# POTE ankyrin domain family member I (POTEI), Homo sapiens

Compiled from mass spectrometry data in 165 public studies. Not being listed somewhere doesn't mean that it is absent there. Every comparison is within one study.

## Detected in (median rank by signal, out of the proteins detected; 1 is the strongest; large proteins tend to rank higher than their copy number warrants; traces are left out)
- anus; #8 of 2600 (1 study)
- seminal vesicle; #9 of 1800 (1 study)
- thyroid; #17 of 2200 (1 study)
- ovary; #27 of 2300 (1 study)
- fibroblasts (Homo sapiens with Murine respirovirus); #70 of 7300 (1 study)
- trophectoderm-like cells; #81 of 8600 (1 study)
- C-33 A cells; #52 of 1400 (1 study)
- HFFF-TERT fibroblasts (Homo sapiens with Human betaherpesvirus 5); #120 of 7000 (2 studies, 54 to 190)
- SiHa cells; #60 of 1400 (1 study)
- fibroblasts; #130 of 4700 (3 studies, 69 to 1700)
- Huh1 cells; #160 of 5900 (2 studies, 120 to 190)
- prostate; #150 of 2500 (3 studies, 31 to 2800)
- SW1463 cells; #290 of 8600 (1 study)
- OVCAR-3 cells; #290 of 7300 (1 study)
- colorectal adenoma; #280 of 5200 (2 studies, 130 to 430)
- induced neurons; #340 of 6400 (3 studies, 140 to 700)
- glomeruli; #280 of 3100 (2 studies, 130 to 440)
- ovarian tumor; #470 of 8100 (2 studies, 440 to 490)
- HFFF-TERT fibroblasts; #400 of 5700 (1 study)
- MO3.13 cells; #200 of 1300 (2 studies, 140 to 270)
- iPSC-derived macrophages; #510 of 7200 (2 studies, 430 to 580)
- HFFF-TERT fibroblasts (Homo sapiens with Vaccinia virus); #450 of 5800 (1 study)
- occipital artery; #400 of 4200 (1 study)
- Burkitt lymphoma tumor; #440 of 4900 (1 study)
- melanoma; #560 of 7300 (1 study)
- MCF7-TR cells; #370 of 3100 (1 study)
- temporal artery; #440 of 4200 (1 study)
- iPSC-derived endothelial cells; #580 of 6700 (1 study)
- OV81.2 cells; #620 of 7200 (1 study)
- epithelium overlying fibroblastic foci; #370 of 2500 (1 study)
- T47D cells; #530 of 4800 (3 studies, 230 to 550)
- skeletal muscle; #370 of 2300 (12 studies, middle half 140 to 720)
- QBI-293 cells; #660 of 7000 (1 study)
- tonsil; #520 of 3600 (2 studies, 13 to 1000)
- OV231 cells; #800 of 7200 (1 study)
- lung adenocarcinoma cells; #720 of 5600 (3 studies, 340 to 1900)
- THP-1 macrophages (Homo sapiens with Vaccinia virus); #820 of 7200 (1 study)
- interventricular septum; #740 of 5400 (1 study)
- blood neutrophils; #650 of 4100 (5 studies, 98 to 1300)
- type 2 skeletal muscle fibers; #450 of 1900 (1 study)
- type 1 skeletal muscle fibers; #440 of 1900 (1 study)
- adrenal gland; #820 of 6300 (1 study)
- heart; #700 of 4300 (2 studies, 310 to 1100)
- HK-2 cells; #910 of 4600 (2 studies, 630 to 1200)
- placenta barrier model; #1200 of 7000 (1 study)
- BJ fibroblasts; #730 of 2500 (1 study)
- neural progenitor cells; #1300 of 7500 (2 studies, 940 to 1600)
- CD8+ CAR-T cells; #1300 of 6400 (1 study)
- PEO1 cells; #1300 of 6300 (1 study)
- induced pluripotent stem cells; #1400 of 7300 (7 studies, 150 to 2100)
- alveoli; #670 of 1400 (1 study)
- prostate cancer cells; #1900 of 9600 (1 study)
- Huh7 cells; #2000 of 8200 (5 studies, 140 to 7600)
- NCI-H292 cells; #1800 of 6000 (1 study)
- PANC-1 cells; #2000 of 7200 (4 studies, 100 to 3600)
- aortic smooth muscle cells; #1800 of 5300 (1 study)
- kidney; #1600 of 3900 (3 studies, 1400 to 3600)
- DKFZ-BT66 cells; #1900 of 5700 (1 study)
- urinary bladder; #1100 of 1600 (1 study)
- dermal fibroblasts; #2300 of 7100 (2 studies, 550 to 4000)
- lymphoma cell lines; #2600 of 9100 (1 study)
- iPSC-derived astrocytes (Homo sapiens with JC polyomavirus); #2400 of 7600 (1 study)
- kidney tubules; #2000 of 5000 (1 study)
- lymph node; #1300 of 2000 (1 study)
- breast; #2500 of 7300 (1 study)
- ovarian carcinoma; #2000 of 4400 (1 study)
- iPSC-derived microglia; #2500 of 6500 (1 study)
- middle temporal gyrus; #1800 of 3200 (1 study)
- KM12 cells; #2600 of 6700 (1 study)
- heart left ventricle; #2400 of 5300 (2 studies, 900 to 3800)
- MRC-5 cells (Homo sapiens with Simian adenovirus Y25 with Severe acute respiratory syndrome coronavirus 2); #2500 of 5900 (1 study)
- small airway; #1700 of 2600 (1 study)
- white matter; #2100 of 4100 (2 studies, 110 to 4200)
- BJ-5ta cells; #2700 of 6400 (1 study)
- MRC-5 cells; #2600 of 5900 (1 study)
- sensorimotor cortex; #1900 of 3200 (1 study)
- PC-3 cells; #2800 of 6500 (2 studies, 590 to 5000)
- DKFZ-BT40 cells; #2700 of 5600 (1 study)
- lung; #3400 of 8800 (3 studies, 450 to 5600)
- fibroblastic foci; #1900 of 2700 (1 study)
- LM2 cells; #3200 of 7100 (1 study)
- K562 cells; #3400 of 7300 (3 studies, 2500 to 3800)
- coronary artery smooth muscle cells; #2500 of 3800 (1 study)
- HCT116 cells; #3600 of 7400 (3 studies, 3000 to 3900)
- ARPE-19 cells; #3900 of 8300 (1 study)
- kidney tubular epithelial cells; #4300 of 9200 (1 study)
- thoracic aorta; #3800 of 6800 (1 study)
- A549 cells; #4300 of 8000 (3 studies, 1900 to 6000)
- A549 cells (Homo sapiens with Influenza A virus); #4600 of 8600 (1 study)
- HUVEC-CS cells; #3800 of 5900 (1 study)
- THP-1 cells; #4200 of 7100 (1 study)
- astrocytes; #3800 of 5600 (1 study)
- CD4+ T cells; #4500 of 7700 (1 study)
- RKO cells; #4600 of 7300 (1 study)
- OECM-1 cells; #4600 of 6700 (1 study)
- prefrontal cortex; #5200 of 8500 (1 study)

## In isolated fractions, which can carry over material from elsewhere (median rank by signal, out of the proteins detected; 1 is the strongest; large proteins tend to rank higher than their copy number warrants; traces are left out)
- MRC-5 cells, membranes; #20 of 870 (1 study)
- HEK293 cells, soluble fraction; #55 of 4300 (1 study)
- fibroblasts, cytosol (Homo sapiens with Murine respirovirus); #100 of 5900 (1 study)
- fibroblasts, cytosol; #110 of 6100 (1 study)
- middle frontal gyrus, membranes; #73 of 1700 (1 study)
- H69AR cells, membranes; #61 of 830 (1 study)
- fibroblasts, nucleus (Homo sapiens with Murine respirovirus); #220 of 6600 (1 study)
- fibroblasts, nucleus; #270 of 6600 (1 study)
- Jurkat cells, extracellular vesicles; #140 of 1600 (1 study)
- endometrial tumor, extracellular vesicles; #130 of 900 (1 study)
- BJ fibroblasts, protein aggregates; #180 of 1500 (1 study)
- blood plasma, depleted of abundant proteins; #150 of 1100 (4 studies, 53 to 290)
- fibroblasts, organelles (Homo sapiens with Murine respirovirus); #510 of 6700 (1 study)
- fibroblasts, organelles; #590 of 6700 (1 study)
- engineered vascular tissue, ECM-enriched extract (guanidine); #1100 of 7800 (1 study)
- lung, extracellular vesicles; #520 of 1800 (1 study)
- PC-3 cells, extracellular vesicles; #750 of 3600 (1 study)
- engineered vascular tissue, soluble extract; #1500 of 8100 (1 study)
- LNCaP cells, extracellular vesicles; #1100 of 3800 (1 study)

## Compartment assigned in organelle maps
- cytosol; NCI-H2009 cells, SGBS preadipocytes

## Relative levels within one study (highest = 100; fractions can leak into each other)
- MDA-MB-157 cells 100, BT-20 cells 98, SUM149PT cells 85, CAL-51 cells 73, down to HCC1419 cells 57
- TALL-104 cells 100, CCRF-SB cells 95, COG-LL-356h cells 88, CCRF-HSB-2 cells 72, down to MOLT-4 cells 40
- HUVEC 100, iPSC-derived endothelial cells 77, induced pluripotent stem cells 30
- stromal vascular fraction 100
- SNU-387 cells 100, SNU-182 cells 66, Hep3B cells 54, PH5CH hepatocytes 51, down to HepG2 cells 24
- SNU-387 cells 100, SNU-182 cells 67, PH5CH-LTm cells 62, PH5CM-LTb1 cells 60, down to HepG2 cells 25
- NOMO-1 cells 100, MOLM-16 cells 29, K562 cells 23
- fractions of HEK293T cells: microsomes 100, whole 43, REEP5-positive ER membrane vesicles 13
- fractions of HEK293T cells: microsomes 100, whole 60, SEC61b-positive ER membrane vesicles 47

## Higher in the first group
- osteogenic induction for 14 days vs growth medium (day 0), mock control cells — human ASC/TERT1 adipose-derived mesenchymal stem cells carrying an empty vector — 1.7-fold (n=3)
- auxin-induced UPF1 depletion (18 h) vs DMSO — human HCT116 cells with auxin-inducible degron-tagged UPF1 — 1.5-fold (n=5)
- ATP5F1B knockout vs wild type — human HEK293 cells — 1.6-fold (n=3)
- SDHA knockout vs control — human HEK293 cells — 1.6-fold (n=3)
- abasic-modified miR-34a vs negative control siRNA — human HEK293T cells — 1.3-fold (n=5)
- MG132 (from 2 h after infection) vs no MG132, in vaccinia virus infection at 12 h — human HFFF-TERT fibroblasts — 1.7-fold (n=3)
- day 1 vs day 0 of neuronal differentiation — H9 human embryonic stem cells differentiating into induced neurons by NGN2 induction — 2-fold (n=2)
- day 2 vs day 0 of neuronal differentiation — H9 human embryonic stem cells differentiating into induced neurons by NGN2 induction — 2.3-fold (n=2)
- day 4 vs day 0 of neuronal differentiation — H9 human embryonic stem cells differentiating into induced neurons by NGN2 induction — 2.4-fold (n=2)
- day 6 vs day 0 of neuronal differentiation — H9 human embryonic stem cells differentiating into induced neurons by NGN2 induction — 2.8-fold (n=2); this study has 3 more such comparisons
- 9 days of differentiation vs undifferentiated iPSCs — human iPSC-derived NGN2-induced glial-free excitatory neurons (igNeurons) differentiated from iPSCs — 2.1-fold (n=3)
- day 40 neurons vs undifferentiated iPSCs — human iPSC-derived NGN2-induced glial-free excitatory neurons (igNeurons) differentiated from iPSCs — 1.6-fold (n=3)
- day 7 of neuronal induction vs undifferentiated iPSCs — human iPSC-derived cells carrying doxycycline-inducible NGN2, cultured feeder-free — 3.6-fold (n=3)
- day 14 of neuronal induction vs undifferentiated iPSCs — human iPSC-derived cells carrying doxycycline-inducible NGN2, cultured feeder-free — 3.7-fold (n=3)
- iPSC-derived endothelial cells (day 21) vs undifferentiated iPSCs — human iPSC-derived endothelial cells vs human induced pluripotent stem cells — 2.7-fold (n=3)
- day 17 of differentiation vs day 0 — human induced pluripotent stem cells differentiated into keratinocytes in culture — 2.5-fold (n=5)
- day 7 of differentiation vs day 0 iPSCs — human Ff-I01 iPSCs differentiated into hepatocyte-like cells in 2D culture — 2-fold (n=3)
- day 9 of differentiation vs day 0 iPSCs — human Ff-I01 iPSCs differentiated into hepatocyte-like cells in 2D culture — 1.7-fold (n=3)
- day 11 of differentiation vs day 0 iPSCs — human Ff-I01 iPSCs differentiated into hepatocyte-like cells in 2D culture — 1.9-fold (n=3)
- day 13 of differentiation vs day 0 iPSCs — human Ff-I01 iPSCs differentiated into hepatocyte-like cells in 2D culture — 2.5-fold (n=3); this study has 2 more such comparisons
- long-term estrogen-deprived (LTED) cells in their own estrogen-free medium vs parental cells in normal medium — human MCF7 breast cancer cells — 2.3-fold (n=3)
- tamoxifen-resistant (TAMR) cells with 4-hydroxytamoxifen vs parental cells in normal medium — human MCF7 breast cancer cells — 2.4-fold (n=3)
- PLXNB2 siRNA knockdown vs control siRNA, both as clusters — human MDA-MB-231 breast cancer cells — 2-fold (n=3)
- compound T (48 h) vs DMSO — human PC3 cells — 1.6-fold (n=3)
- 2 days after wounding vs 1 day after wounding — full-thickness skin biopsies from leg wounds of healthy older adults — 1.7-fold (n=14)
- periprosthetic joint infection vs non-infectious arthroplasty failure — sonicate fluid from arthroplasty components removed at revision surgery from people — 2.6-fold (n=24)
- reconditioning with whole blood vs decellularized — tissue-engineered human veins — 2.2-fold (n=15)

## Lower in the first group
- rosiglitazone vs solvent control — adipocytes differentiated in culture from stromal vascular fraction cells of human subcutaneous adipose tissue — 1.7-fold (n=7)
- iPSC 201B7 vs parental dermal fibroblasts — human induced pluripotent stem cells 201B7 vs human dermal fibroblasts HDF1388 in culture — 3.4-fold (n=3)
- imatinib-resistant ImR vs parental K562, both drug-free — human K562 chronic myeloid leukemia cells and their imatinib-resistant derivative ImR — 1.4-fold (n=4)

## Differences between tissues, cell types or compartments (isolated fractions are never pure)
- membrane/organelle fraction vs cytosol, resting cells — Homo sapiens CD4+ T cells — 3.2-fold lower (n=3)
- cultured fibroblasts vs cultured keratinocytes — Homo sapiens — 4.4-fold lower (n=5)
- fibroblastic foci vs IPF alveoli — laser-capture microdissected formalin-fixed lung tissue from humans — 14-fold lower (n=12)
- HepG2 cells vs PH5CH hepatocytes — Homo sapiens — 2.1-fold lower (n=3)
- HUVECs vs iPSCs — Homo sapiens — 3.1-fold higher (n=3)
- MoVes vs small EVs — extracellular vesicles from human MDA-MB-231 breast cancer cells — 2.8-fold higher (n=3)
- ductal organoids vs exocrine tissue — Homo sapiens — quantified only in Ductal organoids (n=2)